# Protein content of human MIA PaCa-2 pancreatic cancer cells under DMSO vehicle (rows 1–463 of 5103)

MIA PaCa-2 is a human pancreatic carcinoma cell line that carries an activating KRAS mutation, which drives MEK–ERK signaling. These cells received 0.1% DMSO for 24 hours as the vehicle control for the ERK inhibitor SCH772984 and a TBK1/IKKε inhibitor. Whole cells were lysed in urea and measured by label-free data-independent acquisition.

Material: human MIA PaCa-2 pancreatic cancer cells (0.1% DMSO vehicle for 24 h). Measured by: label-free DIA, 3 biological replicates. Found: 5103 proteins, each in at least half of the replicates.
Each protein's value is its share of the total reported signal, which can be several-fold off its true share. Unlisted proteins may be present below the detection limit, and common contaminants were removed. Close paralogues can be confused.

  VIM [3.8%]
  H2BC12/H2BC12L/H2BC5/… [3.6%]
  ACTB [3%]
  H2AX [2.1%]
  GAPDH [1.8%]
  KRT8 [1.6%]
  EEF1A1 [1.3%]
  H4C1 [1.3%]
  HSP90AB1 [1.2%]
  HSPD1 [0.74%]
  TUBA1B [0.7%]
  PKM [0.67%]
  HNRNPA2B1 [0.65%]
  NPM1 [0.6%]
  HSP90AA1 [0.58%]
  HSPA8 [0.57%]
  HSP90AB4P [0.57%]
  HSPA9 [0.54%]
  ANXA2 [0.54%]
  H2AC4/H2AC11/H2AC7/… [0.53%]
  RPS27A [0.5%]
  HNRNPC [0.49%]
  KRT18 [0.46%]
  TMSB4X [0.45%]
  ENO1 [0.43%]
  NCL [0.43%]
  PFN1 [0.4%]
  TMSB10 [0.4%]
  TRAP1 [0.39%]
  TUBB4B [0.38%]
  PPIA [0.37%]
  HSPA1A/HSPA1B [0.37%]
  HSPE1 [0.36%]
  H3C1 [0.34%]
  PRDX1 [0.34%]
  ALDOA [0.33%]
  MDH2 [0.33%]
  ANXA1 [0.32%]
  H2BC26 [0.31%]
  PTMA [0.31%]
  MT2A [0.3%]
  LDHA [0.29%]
  DDX5 [0.29%]
  SLC25A5 [0.28%]
  ATP5F1B [0.28%]
  RPSA [0.28%]
  VDAC1 [0.28%]
  TUBB [0.28%]
  ATP5F1A [0.27%]
  LGALS1 [0.27%]
  HNRNPA1 [0.27%]
  RPL22 [0.26%]
  YWHAB [0.26%]
  S100A6 [0.25%]
  HNRNPD [0.24%]
  H1-4 [0.24%]
  RACK1 [0.23%]
  CFL1 [0.23%]
  PHB1 [0.22%]
  RUVBL2 [0.22%]
  C1QBP [0.22%]
  RPL13A [0.22%]
  HSPA5 [0.21%]
  HNRNPU [0.21%]
  RPLP2 [0.21%]
  CALR [0.2%]
  EEF2 [0.2%]
  CALM1/CALM2/CALM3 [0.2%]
  RPS8 [0.19%]
  HNRNPK [0.19%]
  RPL18 [0.19%]
  RAN [0.19%]
  YWHAQ [0.19%]
  EEF1G [0.18%]
  HNRNPH1 [0.18%]
  PHF23 [0.18%]
  EEF1B2 [0.18%]
  PRDX6 [0.18%]
  RPL4 [0.18%]
  ACTN1 [0.18%]
  S100A10 [0.18%]
  PCBP1 [0.18%]
  RPL27A [0.17%]
  TXN [0.17%]
  SRSF1 [0.17%]
  CD44 [0.17%]
  PCBP2 [0.17%]
  FUS [0.17%]
  LMNB2 [0.16%]
  ALDH1A1 [0.16%]
  RPS6 [0.16%]
  DDX39B [0.16%]
  S100A11 [0.16%]
  LMNA [0.16%]
  YWHAZ [0.16%]
  SNRPD3 [0.15%]
  RPLP0 [0.15%]
  RBMX [0.15%]
  RPL23A [0.15%]
  CCT3 [0.15%]
  RCC1 [0.15%]
  FBL [0.14%]
  PHB2 [0.14%]
  SRSF4 [0.14%]
  RPS3 [0.14%]
  VCP [0.14%]
  RPL7A [0.14%]
  RPS9 [0.14%]
  TPM2 [0.13%]
  GOT2 [0.13%]
  EEF1D [0.13%]
  NME2 [0.13%]
  AHNAK [0.13%]
  SET [0.13%]
  HSP90B1 [0.13%]
  HNRNPR [0.13%]
  H1-5 [0.13%]
  SLC25A4 [0.13%]
  RPS16 [0.13%]
  AHCY [0.12%]
  RPS25 [0.12%]
  PABPC1 [0.12%]
  RPL19 [0.12%]
  KHSRP [0.12%]
  POTEF [0.12%]
  PSAP [0.12%]
  HNRNPM [0.12%]
  VDAC2 [0.12%]
  TUFM [0.11%]
  RRP1 [0.11%]
  ENO2 [0.11%]
  ACTA2 [0.11%]
  CLTC [0.11%]
  CCT8 [0.11%]
  TPI1 [0.11%]
  TCP1 [0.11%]
  EIF4A2 [0.11%]
  RFC2 [0.11%]
  KRT19 [0.11%]
  EZR [0.11%]
  RPL30 [0.11%]
  ERH [0.11%]
  HSPB1 [0.1%]
  RPS7 [0.1%]
  HNRNPL [0.1%]
  HSPA4 [0.1%]
  DHX9 [0.1%]
  ILF2 [0.1%]
  RPL8 [0.1%]
  STMN1 [0.1%]
  EIF4G2 [0.1%]
  MAGOHB [0.1%]
  DDX21 [0.1%]
  PGK1 [0.099%]
  SRSF3 [0.099%]
  RPL5 [0.099%]
  PTGES3 [0.098%]
  RPL7 [0.097%]
  RPS13 [0.097%]
  LRPPRC [0.096%]
  RPS18 [0.096%]
  SRSF7 [0.096%]
  CANX [0.095%]
  RPL36 [0.095%]
  RPL31 [0.094%]
  AP1M1 [0.094%]
  RPS14 [0.094%]
  RPL12 [0.093%]
  YWHAE [0.093%]
  FKBP5 [0.092%]
  RPS15A [0.091%]
  RPL28 [0.091%]
  SNRPD2 [0.09%]
  UBA1 [0.09%]
  OAT [0.088%]
  PDIA6 [0.088%]
  KPNB1 [0.088%]
  ALDOC [0.088%]
  LMNB1 [0.087%]
  ILF3 [0.087%]
  EFTUD2 [0.087%]
  RTN4 [0.087%]
  RPL38 [0.087%]
  RPL27 [0.086%]
  SERBP1 [0.086%]
  PDIA3 [0.086%]
  SUMO3 [0.086%]
  SOD1 [0.085%]
  RPL18A [0.085%]
  RPL13 [0.085%]
  RPL15 [0.084%]
  RPL24 [0.084%]
  EIF4A1 [0.083%]
  ACTG1 [0.083%]
  DPYSL5 [0.082%]
  PRKCSH [0.082%]
  TXNDC5 [0.082%]
  STIP1 [0.081%]
  CYCS [0.081%]
  CACYBP [0.081%]
  CCT4 [0.08%]
  CSTF2 [0.08%]
  RANBP1 [0.079%]
  RPS4X [0.079%]
  HNRNPA3 [0.079%]
  RPL23 [0.079%]
  RPS5 [0.077%]
  TFRC [0.077%]
  SFPQ [0.077%]
  MIF [0.076%]
  CHD4 [0.076%]
  RPS3A [0.076%]
  MSN [0.076%]
  NONO [0.076%]
  DHX38 [0.076%]
  EIF4H [0.075%]
  PAICS [0.075%]
  CS [0.074%]
  PTBP1 [0.074%]
  BSG [0.074%]
  APMAP [0.074%]
  RPL11 [0.073%]
  RDX [0.072%]
  RPL6 [0.072%]
  RPLP1 [0.071%]
  RPL3 [0.07%]
  LRRC59 [0.07%]
  HMGA1 [0.069%]
  GSTP1 [0.069%]
  RUVBL1 [0.068%]
  PRMT1 [0.068%]
  CCT2 [0.068%]
  CLIC1 [0.068%]
  AK2 [0.068%]
  MYL6 [0.068%]
  SHMT2 [0.068%]
  ETFB [0.067%]
  FLNB [0.067%]
  PPIB [0.067%]
  RPL26 [0.067%]
  TPM3 [0.066%]
  EIF2S2 [0.066%]
  EIF5A [0.066%]
  TUBB2A [0.066%]
  PCNA [0.065%]
  RPS19 [0.065%]
  DGCR8 [0.065%]
  RPS11 [0.065%]
  UAP1 [0.065%]
  TUBA3C/TUBA3D [0.064%]
  MATR3 [0.064%]
  ELAVL1 [0.064%]
  SLC25A3 [0.064%]
  VCL [0.064%]
  RPS28 [0.063%]
  HSPH1 [0.063%]
  RPS2 [0.063%]
  TRIM28 [0.063%]
  RPL17 [0.062%]
  SERPINH1 [0.062%]
  RPS20 [0.061%]
  SUB1 [0.061%]
  PA2G4 [0.061%]
  G3BP1 [0.061%]
  RPL35 [0.06%]
  PGAM1 [0.06%]
  YBX1 [0.06%]
  MDH1 [0.06%]
  SNRPA1 [0.059%]
  DSTN [0.059%]
  CAPZB [0.058%]
  MCM2 [0.058%]
  RPS12 [0.057%]
  RPS17 [0.057%]
  DNAJA1 [0.057%]
  CLTCL1 [0.057%]
  SLC3A2 [0.056%]
  CYFIP1 [0.056%]
  GNB1 [0.056%]
  HNRNPAB [0.055%]
  PDIA4 [0.055%]
  MTX1 [0.055%]
  NAP1L1 [0.055%]
  FLNA [0.055%]
  NACA [0.055%]
  XRCC6 [0.054%]
  VDAC3 [0.054%]
  FUBP1 [0.054%]
  HADHB [0.054%]
  ETF1 [0.054%]
  PSMA1 [0.054%]
  RPN1 [0.054%]
  HNRNPDL [0.054%]
  RPL10A [0.053%]
  PSMA6 [0.053%]
  RPL29 [0.053%]
  SNRPG [0.052%]
  XRCC5 [0.052%]
  EIF4A3 [0.052%]
  RSL1D1 [0.052%]
  PSMC6 [0.052%]
  ATAD3A [0.052%]
  ALDH1A3 [0.052%]
  MCM7 [0.052%]
  NQO1 [0.051%]
  EHMT1 [0.051%]
  DDX3X [0.051%]
  EPB41L5 [0.051%]
  U2AF2 [0.051%]
  RAB11B [0.051%]
  SRP9 [0.05%]
  TAGLN2 [0.05%]
  TALDO1 [0.05%]
  IMMT [0.05%]
  ACTN4 [0.05%]
  S100A4 [0.05%]
  ACOT7 [0.05%]
  SRRM2 [0.049%]
  MTHFD1 [0.049%]
  CYB5B [0.049%]
  CCT6A [0.049%]
  RAB7A [0.049%]
  PYGB [0.049%]
  SF3B1 [0.049%]
  SLC25A6 [0.049%]
  SARNP [0.049%]
  TUBB6 [0.049%]
  ATP5F1C [0.048%]
  PODXL [0.048%]
  AHSA1 [0.048%]
  PRKDC [0.048%]
  RBM8A [0.048%]
  WDR1 [0.048%]
  TKT [0.048%]
  ALDH7A1 [0.048%]
  HNRNPUL1 [0.048%]
  EIF2S1 [0.048%]
  GLUD1 [0.048%]
  VPS26A [0.048%]
  RPL34 [0.047%]
  NOP2 [0.047%]
  DEK [0.047%]
  SND1 [0.047%]
  HNRNPA0 [0.047%]
  ERP29 [0.047%]
  PYGL [0.047%]
  EIF2S3 [0.046%]
  YWHAG [0.046%]
  TGM2 [0.046%]
  SAFB [0.046%]
  RPL9 [0.046%]
  SNRNP70 [0.046%]
  ARPC4 [0.046%]
  SNRPD1 [0.046%]
  P4HB [0.046%]
  NT5E [0.046%]
  CCT7 [0.045%]
  PPP1CA [0.045%]
  CKMT1A [0.045%]
  MACROH2A1 [0.045%]
  SYNCRIP [0.045%]
  ACAT1 [0.045%]
  DDOST [0.045%]
  RAB5C [0.045%]
  RALY [0.045%]
  CSTB [0.045%]
  ACAA2 [0.045%]
  ME2 [0.045%]
  NSA2 [0.044%]
  GPI [0.044%]
  HNRNPUL2 [0.044%]
  PRPS2 [0.044%]
  SLIRP [0.044%]
  SRSF2 [0.044%]
  FH [0.044%]
  VAPA [0.043%]
  ANP32B [0.043%]
  MTHFD2 [0.043%]
  LMAN2 [0.043%]
  PHGDH [0.043%]
  RANBP2 [0.043%]
  PLEC [0.042%]
  MYL12B/MYL12A [0.042%]
  PSMA7 [0.042%]
  ECHS1 [0.042%]
  TRA2B [0.042%]
  SEC24A [0.042%]
  RPL14 [0.041%]
  FKBP4 [0.041%]
  EIF6 [0.041%]
  ATP5MG [0.041%]
  GSTO1 [0.041%]
  CCT5 [0.041%]
  MRPL12 [0.041%]
  RPL35A [0.041%]
  PGRMC1 [0.041%]
  SF3B3 [0.041%]
  RBBP7 [0.041%]
  GDI2 [0.041%]
  PDHA1 [0.041%]
  MCM3 [0.041%]
  ARHGDIA [0.041%]
  GART [0.04%]
  PGD [0.04%]
  PPP2R1A [0.04%]
  CAP1 [0.04%]
  HMGB1 [0.04%]
  ALYREF [0.04%]
  PSMA4 [0.04%]
  DNAJB1 [0.04%]
  ST13 [0.04%]
  NCEH1 [0.04%]
  GTF2I [0.039%]
  ETFA [0.039%]
  ATP5PO [0.039%]
  PRDX3 [0.039%]
  DLST [0.039%]
  SF3B2 [0.039%]
  PRPF8 [0.039%]
  PAK1IP1 [0.039%]
  ARF1 [0.039%]
  SDHA [0.038%]
  PSAT1 [0.038%]
  THRAP3 [0.038%]
  ATP1A1 [0.038%]
  CASZ1 [0.038%]
  TCOF1 [0.038%]
  CAPN2 [0.038%]
  SRM [0.038%]
  RPS23 [0.038%]
  PPA1 [0.038%]
  EIF3B [0.038%]
  SNU13 [0.038%]
  SARS1 [0.038%]
  RAC1 [0.038%]
  ITGB1 [0.038%]
  RBM14 [0.038%]
  SFXN1 [0.037%]
  GLO1 [0.037%]
  SUPT16H [0.037%]
  DDB1 [0.037%]
  PLIN3 [0.037%]
  SNRNP40 [0.037%]
  PDAP1 [0.037%]
  EBNA1BP2 [0.036%]
  RPL10 [0.036%]
  SDHB [0.036%]
  SSRP1 [0.036%]
  SRSF11 [0.036%]
  MCM6 [0.036%]
  CBX3 [0.036%]
  ATP5MF [0.036%]
  RPL32 [0.036%]
  PSMB6 [0.036%]
  RPS26 [0.035%]
  NOP58 [0.035%]
  SNRNP200 [0.035%]
  BUB3 [0.035%]
  TXNRD1 [0.035%]
  KHDRBS1 [0.035%]
  KPNA2 [0.035%]
  RPS27L [0.035%]
  PARK7 [0.035%]

Values are shares of the total protein signal, not absolute amounts. Vimentin has the largest share, and keratins 8 and 18 are also prominent. This reflects the mixed mesenchymal and epithelial character of this poorly differentiated line. IKKε (IKBKE), the kinase at the centre of the study, was not detected, possibly because of low abundance or masking by more abundant proteins.